RML2, Large ribosomal subunit protein uL2m, Saccharomyces cerevisiae

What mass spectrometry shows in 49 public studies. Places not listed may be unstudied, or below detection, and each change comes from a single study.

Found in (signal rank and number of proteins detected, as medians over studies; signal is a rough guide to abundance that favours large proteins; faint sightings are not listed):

• meiotic cells — rank 1400 of 2600 (1 study)
• cultured cells — rank 1700 of 3700 (36 studies, middle half 1300 to 2100)

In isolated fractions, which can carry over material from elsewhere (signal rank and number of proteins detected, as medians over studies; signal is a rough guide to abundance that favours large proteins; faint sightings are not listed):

• cultured cells, mitochondria — rank 350 of 2600 (5 studies, 170 to 800)
• cultured cells, 3,000 g pellet — rank 1100 of 3900 (1 study)

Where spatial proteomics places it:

• mitochondrion — yeast cells

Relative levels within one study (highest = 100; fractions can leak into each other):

• fractions of cultured cells: carbonate-washed membranes 100, crude membranes 54, whole 29, ER membranes, Rtn1 immunoisolation 17
• fractions of cultured cells: 3,000 g pellet 100, 1,000 g pellet 82, 6,000 g pellet 28

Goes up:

• Zeocin vs untreated, in wild-type cells — chromatin fraction of alpha-factor G1-arrested Saccharomyces cerevisiae cells — 1.3× (n=3)
• ethanol vs glucose as carbon source, wild type — Saccharomyces cerevisiae cells — 3.2× (n=4)

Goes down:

• nitrogen limitation (C/N 30) vs carbon limitation — Saccharomyces cerevisiae chemostat cultures at dilution rate 0.2 per hour — 1.6× (n=2)
• nitrogen limitation (C/N 50) vs carbon limitation — Saccharomyces cerevisiae chemostat cultures at dilution rate 0.2 per hour — 2.3× (n=2)
• ups1Δ vs wild type — Saccharomyces cerevisiae cells grown in synthetic complete glucose medium — 2.2× (n=4)
• 2 h recovery vs YPE growth, wild type — Saccharomyces cerevisiae cells — 1.7× (n=3)
• 10 h vs 0 h in sporulation medium — diploid SK1 budding yeast cells — 1.7× (n=3)

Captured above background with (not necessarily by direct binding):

• HA-PUB1 WT pull-down vs background control pull-down — anti-HA pull-downs from Saccharomyces cerevisiae cell lysates — 42× (n=5)
• Prp43-TAP pull-down vs untagged control pull-down — TAP pull-downs from Saccharomyces cerevisiae BY4741 cells grown in YPD — 22× (n=4)
• GFP-Mrp17 pull-down vs GFP alone — anti-GFP pull-downs from Saccharomyces cerevisiae cells expressing GFP, induced with galactose for 5 h — 2.5× (n=4)
• FLAG-tagged Jlp2 pull-down vs HA-tagged Jlp2 control — anti-FLAG pull-downs from Saccharomyces cerevisiae cells — 110× (n=4)
• Phb2-FLAG pull-down vs untagged wild-type control, LDS elution — anti-FLAG pull-downs from lysed mitochondria of Saccharomyces cerevisiae — 6.7× (n=3)

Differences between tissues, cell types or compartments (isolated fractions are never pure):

• Elo3-isolated ER membranes vs whole cell lysate — Saccharomyces cerevisiae cells expressing Elo3 bait grown in SCD complete medium — 3.1× higher (n=3)
• Rtn1-isolated ER membranes vs whole cell lysate — Saccharomyces cerevisiae cells expressing Rtn1 bait grown in SCD complete medium — 3.6× higher (n=3)